## MAST4, Microtubule associated serine/threonine kinase family member 4, Sus scrofa

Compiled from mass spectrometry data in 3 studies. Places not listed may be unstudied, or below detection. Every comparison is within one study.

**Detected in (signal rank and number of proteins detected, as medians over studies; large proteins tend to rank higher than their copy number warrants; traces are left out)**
- stomach pylorus: rank 2100 of 3000 (1 study)
- left ventricle: rank 3300 of 5000 (1 study)
- pancreatic ductal organoids: rank 5600 of 8300 (1 study)